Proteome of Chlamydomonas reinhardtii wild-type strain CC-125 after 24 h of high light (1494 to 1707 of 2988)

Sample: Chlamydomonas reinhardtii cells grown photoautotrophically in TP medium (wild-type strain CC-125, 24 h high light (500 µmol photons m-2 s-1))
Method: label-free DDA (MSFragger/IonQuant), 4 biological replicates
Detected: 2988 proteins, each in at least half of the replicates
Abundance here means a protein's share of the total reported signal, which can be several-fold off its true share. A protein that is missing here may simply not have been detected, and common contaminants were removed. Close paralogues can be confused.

| gene name | description | abundance (ppm) |
| --- | --- | --- |
| CGL40 | Conserved in the Green Lineage | 64 |
| RABL2 | RAB-Like GTP Binding Protein 2___(1 of 1) K07931 - Rab-like protein 2 (RABL2) | 64 |
| CHLRE_16g681850v5 | (1 of 2) 2.4.2.9//2.7.1.48 - Uracil phosphoribosyltransferase / UMP pyrophosphorylase // Uridine kinase / Uridine monophosphokinase | 64 |
| CPE1 | chloroplast processing enzyme___(1 of 1) PTHR11851:SF152 - PROTEIN UCR-2.3 | 63 |
| ACLA1 | ATP citrate lyase, subunit A___(1 of 2) 2.3.3.8 - ATP citrate synthase / Citric cleavage enzyme | 63 |
| FAP380 | Flagellar Associated Membrane Protein 380 | 63 |
| PAT2 | Phosphate acetyltransferase___(1 of 2) 2.3.1.8 - Phosphate acetyltransferase / Phosphotransacetylase | 63 |
| CHLRE_01g043450v5 | unknown protein// | 63 |
| DHC1B | Cytoplasmic Dynein 1b Heavy Chain___(1 of 1) K10414 - dynein heavy chain 2, cytosolic (DYNC2H, DNCH2) | 63 |
| PNP1 | Chloroplast polyribonucleotide phosphorylase___(1 of 1) 2.7.7.8 - Polyribonucleotide nucleotidyltransferase / Polynucleotide phosphorylase | 63 |
| NGB1 | Nucleolar GTP-binding protein___(1 of 1) PTHR11702//PTHR11702:SF4 - DEVELOPMENTALLY REGULATED GTP-BINDING PROTEIN-RELATED // NUCLEOLAR GTP-BINDING PROTEIN 1 | 63 |
| CHLRE_12g518900v5 | Aldo/keto reductase___(1 of 4) 1.1.1.65 - Pyridoxine 4-dehydrogenase / Pyridoxine dehydrogenase | 63 |
| CHLRE_13g585000v5 | unknown protein// | 63 |
| CHLRE_17g717100v5 | (1 of 66) KOG0198 - MEKK and related serine/threonine protein kinases | 63 |
| CHLRE_16g668600v5 | unknown protein// | 63 |
| CHLRE_11g467550v5 | Dihydroorotase/amidohydrolase___(1 of 1) 3.5.2.3 - Dihydroorotase / DHOase | 63 |
| HAD3 | Halo-acid dehalogenase-like hydrolase | 63 |
| FAP329 | Flagellar Asociated Protein 329___(1 of 5) K01537 - Ca2+-transporting ATPase (E3.6.3.8) | 63 |
| FAP151 | Flagellar Associated Protein 151___(1 of 1) K06185 - ATP-binding cassette, subfamily F, member 2 (ABCF2) | 62 |
| UGD1 | Similar to UDP-Glucose Dehydrogenase___(1 of 3) 1.1.1.22 - UDP-glucose 6-dehydrogenase | 62 |
| CBR1 | NADH-cytochrome b5 reductase___(1 of 3) K00326 - cytochrome-b5 reductase (E1.6.2.2) | 62 |
| CHLRE_17g700100v5 | (1 of 1) 5.3.2.1 - Phenylpyruvate tautomerase / Phenylpyruvic keto--enol isomerase | 62 |
| RECA |  | 62 |
| CHLRE_02g074511v5 | (1 of 2) PTHR10288//PTHR10288:SF145 - KH DOMAIN CONTAINING RNA BINDING PROTEIN // P-ELEMENT SOMATIC INHIBITOR, ISOFORM C | 62 |
| CHLRE_03g193700v5 | (1 of 1) PTHR10992//PTHR10992:SF749 - ALPHA/BETA HYDROLASE FOLD-CONTAINING PROTEIN // SUBFAMILY NOT NAMED | 62 |
| CHLRE_07g313122v5 | (1 of 2) 3.4.19.1 - Acylaminoacyl-peptidase / N-acylpeptide hydrolase | 62 |
| HIS6 |  | 62 |
| CHLRE_02g117250v5 | (1 of 5) 3.2.1.23 - Beta-galactosidase / Lactase | 62 |
| RBD1 | rubredoxin___(1 of 1) PTHR10909//PTHR10909:SF340 - ELECTRON TRANSPORT OXIDOREDUCTASE // SUBFAMILY NOT NAMED | 62 |
| FAP33 | Flagellar Associated Protein 33___(1 of 34) PTHR24198 - ANKYRIN REPEAT AND PROTEIN KINASE DOMAIN-CONTAINING PROTEIN | 62 |
| CHLRE_06g278221v5 | Uncharacterized protein | 62 |
| IPB3 | Importin beta, RAN-binding protein 7,8___(1 of 1) PTHR10997//PTHR10997:SF18 - IMPORTIN-7, 8, 11 // D-IMPORTIN 7/RANBP7 | 62 |
| PUS21 | TruB family RNA pseudouridine synthase___(1 of 1) K11131 - H/ACA ribonucleoprotein complex subunit 4 (DKC1, NOLA4, CBF5) | 61 |
| CHLRE_12g489750v5 | Cilia- and flagella-associated protein 52 | 61 |
| CHLRE_17g720950v5 | 3-oxo-5-alpha-steroid 4-dehydrogenase family protein___(1 of 1) 1.3.1.94 - Polyprenol reductase | 61 |
| CHLRE_11g481000v5 | Conserved Ser/Thr Protein Kinase___(1 of 6) K14498 - serine/threonine-protein kinase SRK2 (SNRK2) | 61 |
| FLA10 | Kinesin-like protein FLA10 | 61 |
| CHLRE_16g662200v5 | Putative adenylate cyclase___(1 of 1) 3.6.1.25//3.6.1.3 - Triphosphatase // Adenosinetriphosphatase / Triphosphatase | 61 |
| CHLRE_15g638400v5 | unknown protein// | 61 |
| MME6 | NADP-dependent malic enzyme___(1 of 5) 1.1.1.40 | 61 |
| CHLRE_09g416850v5 | (1 of 546) 2.7.11.1 - Non-specific serine/threonine protein kinase / Threonine-specific protein kinase | 61 |
| DLR1 | Outer Arm Dynein Light Chain 7___(1 of 3) K10419 - dynein light chain roadblock-type (DYNLRB, DNCL2) | 61 |
| CHLRE_06g270750v5 | (1 of 3) PF07887 - Calmodulin binding protein-like (Calmodulin_bind) | 61 |
| CHLRE_08g358531v5 | TLC domain-containing protein | 60 |
| CHLRE_06g307450v5 | SF3A1 splicing factor 3a, subunit 1___(1 of 1) K12825 - splicing factor 3A subunit 1 (SF3A1, SAP114) | 60 |
| CPL1 | Conserved in the Plant Lineage___(1 of 1) PF08642 - Histone deacetylation protein Rxt3 (Rxt3) | 60 |
| CHLRE_13g571700v5 | (1 of 5) PTHR24349:SF84 - CALCIUM-DEPENDENT PROTEIN KINASE 13 | 60 |
| EZY7 | Early zygote expressed protein___(1 of 4) PF04232 - Stage V sporulation protein S (SpoVS) (SpoVS) | 60 |
| CHLRE_17g736650v5 | (1 of 1) K01256 - aminopeptidase N (pepN) | 60 |
| DAL1 | Allantoinase___(1 of 1) 3.5.2.5 - Allantoinase | 60 |
| CHLRE_10g461250v5 | (1 of 1) K06027 - vesicle-fusing ATPase (NSF) | 60 |
| CHLRE_15g635067v5 | (1 of 3) PTHR30570:SF0 - PHOSPHATE-BINDING PROTEIN PSTS | 60 |
| CPLD2 | conserved expressed protein with hydrolase motif___(1 of 2) PTHR18901//PTHR18901:SF9 - 2-DEOXYGLUCOSE-6-PHOSPHATE PHOSPHATASE 2 // SUBFAMILY NOT NAMED | 60 |
| CPLD12 | Conserved in the Plant Lineage and Diatoms___(1 of 10) 2.7.4.3 - Adenylate kinase / Myokinase | 59 |
| CHLRE_16g691450v5 | unknown protein// | 59 |
| CHLRE_02g142352v5 | (1 of 1) 6.1.1.21 - Histidine--tRNA ligase / Histidyl-tRNA synthetase | 59 |
| CHLRE_11g467531v5 | unknown protein// | 59 |
| PYM1 | Partner of Y14/RBM8A-MAGOH___(1 of 1) K14294 - partner of Y14 and mago (WIBG, PYM) | 59 |
| CHLRE_01g027550v5 | (1 of 3) PTHR24291//PTHR24291:SF54 - FAMILY NOT NAMED // PROTEIN LUTEIN DEFICIENT 5, CHLOROPLASTIC | 59 |
| HBV1 | Histone H2B variant___(1 of 27) K11252 - histone H2B (H2B) | 59 |
| CCB1 | conserved protein required for cyt b6 assembly___(1 of 1) PF12046 - Protein of unknown function (DUF3529) (DUF3529) | 59 |
| CHLRE_08g380201v5 | Uncharacterized protein | 59 |
| CGL76 | Conserved in the Green Lineage___(1 of 7) KOG4178 - Soluble epoxide hydrolase | 59 |
| HLM25 | Histone-lysine N-methyltransferase___(1 of 21) PTHR12197 - SET AND MYND DOMAIN CONTAINING | 58 |
| NUOB13 | NADH:ubiquinone oxidoreductase 18 kDa subunit___(1 of 1) K03949 - NADH dehydrogenase (ubiquinone) 1 alpha subcomplex subunit 5 (NDUFA5) | 58 |
| CYP51G1 | Cytochrome P450, CYP51 superfamily___(1 of 1) 1.14.13.70 - Sterol 14-alpha-demethylase / Obtusufoliol 14-demethylase | 58 |
| CHLRE_06g250950v5 | U2 snRNP auxiliary factor, small subunit___(1 of 1) K12836 - splicing factor U2AF 35 kDa subunit (U2AF1) | 58 |
| CHLRE_07g328400v5 | (1 of 1) K13098 - RNA-binding protein FUS (TLS, FUS) | 58 |
| CHLRE_16g669525v5 | (1 of 79) PF00005 - ABC transporter (ABC_tran) | 58 |
| CHLRE_02g074650v5 | (1 of 1) PTHR23244//PTHR23244:SF315 - KELCH REPEAT DOMAIN // SUBFAMILY NOT NAMED | 58 |
| CHLRE_11g467717v5 | (1 of 2) 3.5.1.3 - Omega-amidase | 58 |
| THD1 | Threonine deaminase___(1 of 1) K01754 - threonine dehydratase (E4.3.1.19, ilvA, tdcB) | 58 |
| CHLRE_03g155850v5 | unknown protein// | 58 |
| CHLRE_02g111800v5 | unknown protein// | 58 |
| GLD2 | Glucose-6-phosphate dehydrogenase___(1 of 1) PTHR23429:SF3 - GLUCOSE-6-PHOSPHATE 1-DEHYDROGENASE 2, CHLOROPLASTIC-RELATED | 58 |
| CHLRE_17g746597v5 | (1 of 2) K16296 - serine carboxypeptidase-like clade I | 57 |
| CHLRE_12g503650v5 | S-adenosyl-L-methionine-dependent methyltransferase___(1 of 1) PTHR10108//PTHR10108:SF894 - METHYLTRANSFERASE // SUBFAMILY NOT NAMED | 57 |
| PCK1 | Phosphoenolpyruvate carboxykinase___(1 of 1) 4.1.1.49 | 57 |
| NUOB4 | NADH:ubiquinone oxidoreductase 13 kDa subunit | 57 |
| CGL27 | Conserved in the Green Lineage | 57 |
| CCD1 | related to carotenoid 9,10-9',10' cleavage dioxygenase___(1 of 1) K11159 - carotenoid cleavage dioxygenase (K11159) | 57 |
| TSW1 | Trryptophanyl-tRNA synthetase___(1 of 1) PTHR10055:SF1 - TRYPTOPHAN--TRNA LIGASE, CYTOPLASMIC | 57 |
| SDC1 | Serine decarboxylase___(1 of 1) 4.1.1.22 - Histidine decarboxylase / L-histidine carboxy-lyase | 57 |
| NDA5 | Type-II NADH dehydrogenase___(1 of 1) K17872 - NADH:ubiquinone reductase (non-electrogenic) (ndh2) | 57 |
| CHLRE_17g696350v5 | (1 of 1) PTHR12454//PTHR12454:SF11 - TRIMERIC INTRACELLULAR CATION CHANNEL // PROTEIN Y57A10A.10 | 57 |
| CHLRE_01g017600v5 | Putative quinoprotein___(1 of 11) PF13360 - PQQ-like domain (PQQ_2) | 57 |
| CHLRE_03g179860v5 | tRNA-(m5C) methyltransferase___(1 of 1) 2.1.1.203 - tRNA (cytosine(34)-C(5))-methyltransferase | 57 |
| CHLRE_03g154950v5 | Glutathione S-transferase___(1 of 3) K07393 - putative glutathione S-transferase (ECM4) | 57 |
| CHLRE_14g627850v5 | (1 of 2) 1.17.1.8 - 4-hydroxy-tetrahydrodipicolinate reductase / Dihydrodipicolinate reductase | 57 |
| TDR1 | Tropine dehydrogenase/reductase___(1 of 1) 1.1.1.206 - Tropinone reductase I / Tropinone reductase | 57 |
| CHLRE_12g527550v5 | unknown protein// | 56 |
| SQS1 | Squalene synthase___(1 of 1) 2.5.1.21 - Squalene synthase / Squalene synthetase | 56 |
| CHLRE_01g018600v5 | (1 of 1) PF05529 - B-cell receptor-associated protein 31-like (Bap31) | 56 |
| SIR3 | Sulfite reductase___(1 of 1) 1.8.1.2 - Assimilatory sulfite reductase (NADPH) / Sulfite reductase (NADPH) | 56 |
| FAP356 | Flagellar Associated Protein 356___(1 of 268) PTHR23257 - SERINE-THREONINE PROTEIN KINASE | 56 |
| EIF2X | Eukaryotic translation initiation factor 2 subunit 1, eIF2-alpha subunit___(1 of 1) K15026 - translation initiation factor 2A (EIF2A) | 56 |
| CHLRE_02g087600v5 | Uncharacterized protein | 56 |
| SAC3 | Sulfur acclimation protein 3___(1 of 1) PTHR24343//PTHR24343:SF207 - SERINE/THREONINE KINASE // SERINE/THREONINE-PROTEIN KINASE SRK2C | 56 |
| FAD5A | Delta-9 desaturase___(1 of 2) K00507 - stearoyl-CoA desaturase (delta-9 desaturase) (SCD, desC) | 56 |
| AAA2 | Plastidic ADP/ATP translocase___(1 of 3) K03301 - ATP:ADP antiporter, AAA family (TC.AAA) | 56 |
| CPLD4 | Putative Inositol-phosphate phosphatase___(1 of 1) 3.1.3.15 - Histidinol-phosphatase | 56 |
| DAD1 | Putative defender against death (DAD) protein___(1 of 1) K12668 - oligosaccharyltransferase complex subunit epsilon (OST2, DAD1) | 56 |
| CHLRE_08g372800v5 | Nuclear pre-mRNA splicing factor involved in polyadenylation, CPSF family___(1 of 1) K12830 - splicing factor 3B subunit 3 (SF3B3, SAP130, RSE1) | 56 |
| ARH1 |  | 56 |
| ACK2 | Acetate kinase___(1 of 2) 2.7.2.1 - Acetate kinase / AK | 56 |
| IFT172 | Intraflagellar transport protein 172 | 56 |
| CHLRE_13g579566v5 | (1 of 11) 2.4.1.21 - Starch synthase / Starch (bacterial glycogen) synthase | 56 |
| CHLRE_12g541600v5 | unknown protein// | 56 |
| CPLD24 | conserved expressed protein, perhaps chloroplast targetted | 56 |
| ALD7 | Aldehyde dehydrogenase___(1 of 1) 1.2.1.8 - Betaine-aldehyde dehydrogenase / Betaine aldehyde oxidase | 56 |
| AOX1 | Alternative oxidase___(1 of 2) PTHR31803//PTHR31803:SF3 - FAMILY NOT NAMED // ALTERNATIVE OXIDASE | 56 |
| MCP1 | Mitochondrial substrate carrier protein___(1 of 4) KOG0756 - Mitochondrial tricarboxylate/dicarboxylate carrier proteins | 56 |
| CHLRE_01g028950v5 | (1 of 7) 2.8.1.1 - Thiosulfate sulfurtransferase / Thiosulfate thiotransferase | 55 |
| DHC10 | Dynein-1-beta heavy chain, flagellar inner arm I1 complex | 55 |
| CHLRE_04g225400v5 | unknown protein// | 55 |
| MPC1 | Mitochondrial substrate carrier protein___(1 of 2) PTHR24089//PTHR24089:SF45 - FAMILY NOT NAMED // S-ADENOSYLMETHIONINE MITOCHONDRIAL CARRIER PROTEIN | 55 |
| ARD1 | Aci-reductone dioxygenase___(1 of 1) 1.13.11.54 | 55 |
| CHLRE_07g347100v5 | Putative sugar epimerase___(1 of 1) PTHR11122:SF11 - ALDOSE 1-EPIMERASE FAMILY PROTEIN-RELATED | 55 |
| CHLRE_01g029450v5 | (1 of 1) PTHR13711//PTHR13711:SF201 - SWI/SNF-RELATED CHROMATIN BINDING PROTEIN // NON-HISTONE PROTEIN 10 | 55 |
| AEP1 | Aldose-1-epimerase___(1 of 1) 5.1.3.3 - Aldose 1-epimerase / Mutarotase | 55 |
| CHLRE_11g467576v5 | (1 of 1) PTHR33403:SF5 - PROTEIN SPIRAL1-LIKE 2-RELATED | 55 |
| CHLRE_09g405800v5 | (1 of 1) PTHR11911//PTHR11911:SF109 - INOSINE-5-MONOPHOSPHATE DEHYDROGENASE RELATED // SUBFAMILY NOT NAMED | 54 |
| CHLRE_01g014050v5 | (1 of 1) PTHR12681 - ZINC FINGER-CONTAINING PROTEIN P48ZNF | 54 |
| RPB5 | DNA-directed RNA polymerase II, 23 kDa polypeptide___(1 of 1) K03013 - DNA-directed RNA polymerases I, II, and III subunit RPABC1 (RPB5, POLR2E) | 54 |
| CHLRE_06g305650v5 | Pheophorbide a oxygenase-related protein___(1 of 8) 1.14.12.20 - Pheophorbide a oxygenase / Pheide a oxygenase | 54 |
| CHLRE_17g726050v5 | Similar to Ubiquitin-Specific Protease___(1 of 1) K11843 - ubiquitin carboxyl-terminal hydrolase 14 | 54 |
| GGH2 | Gamma-glutamyl hydrolase___(1 of 2) 3.4.19.9 - Gamma-glutamyl hydrolase / Pteroyl-poly-alpha-glutamate hydrolase | 54 |
| CHLRE_03g206750v5 | unknown protein// | 54 |
| CHLRE_12g553100v5 | (1 of 1) PTHR15598 - AUTOANTIGEN RCD8 | 54 |
| CHLRE_07g347050v5 | EF-hand domain-containing protein | 54 |
| KIN13-1 | Kinesin motor protein___(1 of 1) K10393 - kinesin family member 2/24 (KIF2_24, MCAK) | 54 |
| ACS3 | Acetyl-CoA synthetase/ligase___(1 of 3) K01895 - acetyl-CoA synthetase (ACSS, acs) | 54 |
| CHLRE_01g016528v5 | (1 of 1) 4.2.1.109 - Methylthioribulose 1-phosphate dehydratase / 1-PMT-ribulose dehydratase | 54 |
| FKB16-5 | Peptidyl-prolyl cis-trans isomerase, FKBP-type___(1 of 14) KOG0544 - FKBP-type peptidyl-prolyl cis-trans isomerase | 54 |
| CHLRE_14g628100v5 | Putative hnRNP splicing factor___(1 of 3) K14947 - epithelial splicing regulatory protein 1/2 (ESRP1_2) | 54 |
| CHLRE_12g486400v5 | (1 of 1) PTHR22957:SF26 - PROTEIN TBC-3, ISOFORM B | 54 |
| CHLRE_06g302750v5 | (1 of 1) K13137 - serine-threonine kinase receptor-associated protein (STRAP, UNRIP) | 54 |
| CHLRE_14g608800v5 | Short-chain dehydrogenase/reductase___(1 of 1) 1.1.1.294 - Chlorophyll(ide) b reductase / Chlorophyll b reductase | 54 |
| CHLRE_16g674700v5 | ADP-ribosyl glycohydrolase___(1 of 1) 3.2.2.24 - ADP-ribosyl-[dinitrogen reductase] hydrolase / Dinitrogenase reductase activating glycohydrolase | 54 |
| CLPR2 | inactive subunit of chloroplast ClpP complex___(1 of 1) PTHR10381:SF15 - ATP-DEPENDENT CLP PROTEASE PROTEOLYTIC SUBUNIT-RELATED PROTEIN 2, CHLOROPLASTIC | 54 |
| GGK1 | Glutamate 5-kinase___(1 of 3) 2.7.2.11 - Glutamate 5-kinase / Gamma-glutamyl kinase | 54 |
| CHLRE_06g302700v5 | (1 of 1) PF00560//PF13516 - Leucine Rich Repeat (LRR_1) // Leucine Rich repeat (LRR_6) | 53 |
| TEF18 | Glutathione S-transferase-related protein___(1 of 1) 5.3.99.3 - Prostaglandin-E synthase / Prostaglandin-H(2) E-isomerase | 53 |
| CHLRE_13g602650v5 | (1 of 1) PTHR12231//PTHR12231:SF150 - CTX-RELATED TYPE I TRANSMEMBRANE PROTEIN // RHODANESE-LIKE DOMAIN-CONTAINING PROTEIN 11, CHLOROPLASTIC | 53 |
| CHLRE_04g218150v5 | Phosphoprotein phosphatase 2C-related___(1 of 14) KOG0698 - Serine/threonine protein phosphatase | 53 |
| FRK2 | Fructokinase___(1 of 1) 2.7.1.4 - Fructokinase / D-fructokinase | 53 |
| CHLRE_06g257850v5 | Phosphoprotein phosphatase 2C-related___(1 of 2) PTHR12320//PTHR12320:SF7 - PROTEIN PHOSPHATASE 2C // PROTEIN PHOSPHATASE 2C 26-RELATED | 53 |
| CHLRE_13g564050v5 | (1 of 1) PTHR37764:SF1 - MOG1/PSBP/DUF1795-LIKE PHOTOSYSTEM II REACTION CENTER PSBP FAMILY PROTEIN | 53 |
| CHLRE_03g182950v5 | (1 of 1) K12820 - pre-mRNA-splicing factor ATP-dependent RNA helicase DHX15/PRP43 (DHX15, PRP43) | 53 |
| PKD2 | Polycystin-2___(1 of 2) PTHR10877//PTHR10877:SF135 - POLYCYSTIN-RELATED // SUBFAMILY NOT NAMED | 53 |
| GRX5 | Glutaredoxin, CGFS type___(1 of 1) K07390 - monothiol glutaredoxin (grxD, GLRX5) | 53 |
| CHLRE_16g684150v5 | unknown protein// | 53 |
| NIC7 | Quinolinate synthetase A___(1 of 1) 2.5.1.72 - Quinolinate synthase / Quinolinate synthetase | 53 |
| CHLRE_11g467759v5 | Similar to AtTic21/PIC1___(1 of 2) PTHR34548//PTHR34548:SF2 - FAMILY NOT NAMED // PROTEIN TIC 21, CHLOROPLASTIC | 53 |
| DLA3 |  | 53 |
| COG5 | Component of oligomeric golgi complex___(1 of 1) PTHR13228 - CONSERVED OLIGOMERIC GOLGI COMPLEX COMPONENT 5 | 53 |
| CGL74 | conserved expressed TPR repeat protein___(1 of 1) PTHR26312//PTHR26312:SF0 - FAMILY NOT NAMED // TETRATRICOPEPTIDE REPEAT PROTEIN 5 | 53 |
| CHLRE_15g635650v5 | (1 of 12) PF02037 - SAP domain (SAP) | 53 |
| NUO3 | NADH:ubiquinone oxidoreductase ND3 subunit___(1 of 1) K03880 - NADH-ubiquinone oxidoreductase chain 3 (ND3) | 53 |
| CHLRE_09g392430v5 | (1 of 1) 1.1.1.62 - 17-beta-estradiol 17-dehydrogenase / Estrogen 17-oxidoreductase | 53 |
| CHLRE_07g339250v5 | (1 of 1) K12611 - mRNA-decapping enzyme 1B (DCP1B) | 53 |
| CHLRE_06g292000v5 | (1 of 1) PTHR13856 - VHS DOMAIN CONTAINING PROTEIN FAMILY | 52 |
| PAN3 | Pantothenate synthetase___(1 of 1) 6.3.2.1 - Pantoate--beta-alanine ligase (AMP-forming) / Pantothenate synthetase | 52 |
| CHLRE_14g630400v5 | (1 of 1) 1.1.1.316 - L-galactose 1-dehydrogenase / L-galDH | 52 |
| FAP265 | Flagellar Associated Protein 265___(1 of 2) KOG4070 - Putative signal transduction protein p25 | 52 |
| CHLRE_12g546700v5 | (1 of 90) PF00076 - RNA recognition motif. (a.k.a. RRM, RBD, or RNP domain) (RRM_1) | 52 |
| CHLRE_01g038850v5 | (1 of 1) PTHR24012//PTHR24012:SF308 - FAMILY NOT NAMED // PROTEIN Y55F3AM.3, ISOFORM A | 52 |
| TRX17 | Thioredoxin___(1 of 2) KOG0907//KOG0910 - Thioredoxin // Thioredoxin-like protein | 52 |
| CHLRE_06g304800v5 | (1 of 1) PTHR11216//PTHR11216:SF61 - EH DOMAIN // GH06923P | 52 |
| CHLRE_09g402812v5 | unknown protein// | 52 |
| HLM1 | Histone-lysine N-methyltransferase___(1 of 1) K12200 - programmed cell death 6-interacting protein (PDCD6IP, ALIX, RIM20) | 52 |
| INFB |  | 52 |
| TLA1 | Chlorophyll antenna size regulatory protein___(1 of 1) PTHR12941 - ER MEMBRANE PROTEIN COMPLEX | 52 |
| CHLRE_16g682800v5 | unknown protein// | 52 |
| CHLRE_01g054800v5 | (1 of 1) PTHR23339//PTHR23339:SF54 - TYROSINE SPECIFIC PROTEIN PHOSPHATASE AND DUAL SPECIFICITY PROTEIN PHOSPHATASE // PALADIN | 52 |
| PDE14 | 3',5'-cyclic-nucleotide phosphodiesterase___(1 of 5) K13293 - cAMP-specific phosphodiesterase 4 (PDE4) | 52 |
| PSBP2 | PsbP-like protein of thylakoid lumen___(1 of 1) PTHR31407//PTHR31407:SF3 - FAMILY NOT NAMED // PSBP DOMAIN-CONTAINING PROTEIN 2, CHLOROPLASTIC | 52 |
| CHLRE_07g342920v5 | (1 of 2) 3.4.13.9 - Xaa-Pro dipeptidase / X-Pro dipeptidase | 52 |
| CHLRE_16g684750v5 | (1 of 1) 1.1.1.307 - D-xylose reductase | 52 |
| AOD1 | Acetylornithine deacetylase___(1 of 1) 3.5.1.16 - Acetylornithine deacetylase / N-acetylornithinase | 52 |
| CHLRE_08g358950v5 | MICOS complex subunit MIC60 | 52 |
| CYP97C3 | Cytochrome P450, CYP97 superfamily___(1 of 1) 1.14.99.45 - Carotene epsilon-monooxygenase / LUT1 | 51 |
| CCB4 | conserved protein required for cytochrome b6 assembly___(1 of 2) PF11152 - Protein of unknown function (DUF2930) (DUF2930) | 51 |
| CHLRE_06g260950v5 | (1 of 1) K12483 - EH domain-containing protein 1 (EHD1) | 51 |
| CHLRE_02g142200v5 | Glutathione S-transferase___(1 of 6) PTHR11571:SF118 - GLUTATHIONE S-TRANSFERASE P-RELATED | 51 |
| TIM21 | Mitochondrial inner membrane translocase subunit___(1 of 1) K17796 - mitochondrial import inner membrane translocase subunit TIM21 (TIM21) | 51 |
| CPL23 | Conserved in the Plant Lineage___(1 of 4) PF11891 - Domain of unknown function (DUF3411) (DUF3411) | 51 |
| rpoA | DNA-directed RNA polymerase subunit alpha | 51 |
| PDK3 | Pyruvate dehydrogenase kinase___(1 of 1) PTHR11947//PTHR11947:SF24 - PYRUVATE DEHYDROGENASE KINASE // SUBFAMILY NOT NAMED | 51 |
| CHLRE_17g742450v5 | Similar to Glutathione S-Transferase___(1 of 6) K00799 - glutathione S-transferase (GST, gst) | 51 |
| CHLRE_02g086887v5 | (1 of 1) K14297 - nuclear pore complex protein Nup98-Nup96 (NUP98, ADAR2, NUP116) | 51 |
| CEP6 | Cysteine endopeptidase___(1 of 1) PTHR12411//PTHR12411:SF332 - CYSTEINE PROTEASE FAMILY C1-RELATED // SUBFAMILY NOT NAMED | 51 |
| CHLRE_12g486050v5 | Uncharacterized protein | 51 |
| CHLRE_10g439350v5 | (1 of 2) PTHR17130//PTHR17130:SF24 - MITOCHONDRIAL OUTER MEMBRANE PROTEIN 25 // GAN | 51 |
| CSE19 | Uncharacterized protein | 51 |
| DPE2 | alpha-1,4-glucanotransferase___(1 of 1) PTHR32518:SF3 - 4-ALPHA-GLUCANOTRANSFERASE DPE2 | 50 |
| CHLRE_06g278167v5 | (1 of 1) PTHR21037//PTHR21037:SF2 - SIMILAR TO MITOCHONDRIAL RIBOSOMAL PROTEIN L14 // MCG15614 | 50 |
| CHLRE_08g378000v5 | (1 of 1) K18749 - protein LSM14 (LSM14, RAP55, SCD6) | 50 |
| ATP1B | Mitochondrial F1F0 ATP synthase, alpha subunit___(1 of 2) PTHR15184//PTHR15184:SF3 - ATP SYNTHASE // ATP SYNTHASE SUBUNIT ALPHA, MITOCHONDRIAL | 50 |
| CHLRE_16g675602v5 | (1 of 1) K12669 - oligosaccharyltransferase complex subunit gamma (OST3, OST6) | 50 |
| CHLRE_09g390604v5 | unknown protein// | 50 |
| TGD2 | trigalactosyldiacylglycerol 2___(1 of 2) PF02470 - MlaD protein (MlaD) | 50 |
| CHLRE_01g032750v5 | unknown protein// | 50 |
| VPS60 | Subunit of the ESCRT-III complex___(1 of 1) K12198 - charged multivesicular body protein 5 (CHMP5, VPS60) | 50 |
| CHLRE_14g618400v5 | (1 of 3) 3.6.3.29 - Molybdate-transporting ATPase | 50 |
| AKC4 | conserved expressed ABC-1 like kinase___(1 of 1) PTHR10566//PTHR10566:SF74 - CHAPERONE-ACTIVITY OF BC1 COMPLEX CABC1 -RELATED // ABC TRANSPORTER-LIKE | 50 |
| PIN3 | Peptidyl-prolyl cis-trans isomerase, parvulin-type___(1 of 1) PTHR10657//PTHR10657:SF12 - PEPTIDYL-PROLYL CIS-TRANS ISOMERASE // SUBFAMILY NOT NAMED | 50 |
| CHLRE_09g386756v5 | (1 of 13) PF05050 - Methyltransferase FkbM domain (Methyltransf_21) | 50 |
| MIP1 | Aquaporin___(1 of 2) PTHR19139:SF180 - AQUAPORIN-1 | 50 |
| ICL1 | Isocitrate lyase___(1 of 1) 4.1.3.1 - Isocitrate lyase / Isocitritase | 50 |
| FAP173 | Flagellar Associated Protein 173___(1 of 1) PTHR10264//PTHR10264:SF84 - BAND 7 PROTEIN-RELATED // HYPERSENSITIVE-INDUCED RESPONSE PROTEIN 2 | 50 |
| ATG16 | Autophagy related___(1 of 1) PTHR19878 - AUTOPHAGY PROTEIN 16-LIKE | 50 |
| CHLRE_14g610501v5 | Short-chain dehydrogenase/reductase___(1 of 1) KOG0725//KOG1205 - Reductases with broad range of substrate specificities // Predicted dehydrogenase | 50 |
| TSY1 | Tyrosyl-tRNA synthetase___(1 of 1) PTHR11766:SF0 - TYROSINE--TRNA LIGASE, MITOCHONDRIAL | 49 |